## Saccharomyces cerevisiae A1 cistron-splicing factor AAR2 (AAR2)

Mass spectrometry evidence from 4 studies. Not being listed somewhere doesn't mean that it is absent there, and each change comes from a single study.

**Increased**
- wild-type Saccharomyces cerevisiae cells grown in SCD medium | tunicamycin (4 h) vs untreated, in rpn4 deletion cells | 1.8x (n=4)
- Saccharomyces cerevisiae cells | UPF3 deletion vs wild type | 2.9x (n=4)
- exponentially growing Saccharomyces cerevisiae W303 cells in YEPD medium at 25 °C | ubc4 deletion vs wild type | 1.4x (n=3)
- whole-cell homogenate of Saccharomyces cerevisiae (strain SSY122) cells grown in SCD medium | 2 ug/ml tunicamycin (3 h) vs untreated | quantified only in tunicamycin (n=3)